Title: Mus musculus Ica (Inhibitor of carbonic anhydrase)

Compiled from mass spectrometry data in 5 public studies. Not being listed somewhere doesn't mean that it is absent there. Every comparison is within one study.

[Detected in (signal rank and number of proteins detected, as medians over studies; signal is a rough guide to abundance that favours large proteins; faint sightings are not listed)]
sciatic nerve | rank 2100 of 7000 (3 studies, 1800 to 2500)
paw skin | rank 2700 of 6900 (2 studies, 2600 to 2800)
dorsal root ganglion | rank 5000 of 8800 (2 studies, 4100 to 5800)

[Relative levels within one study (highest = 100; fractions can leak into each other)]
sciatic nerve 100, paw skin 56, dorsal root ganglion 33

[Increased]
mitochondria isolated from liver of adult C3H/HeJ mice | DEN-induced tumor vs saline-treated liver | 1.8× (n=8)
mitochondria isolated from liver of adult C3H/HeJ mice | DEN-induced tumor vs nontumor tissue of DEN-treated mice | 1.7× (n=9)

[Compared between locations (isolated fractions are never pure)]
Mus musculus | dorsal spinal cord vs dorsal root ganglia | quantified only in DRG (n=6)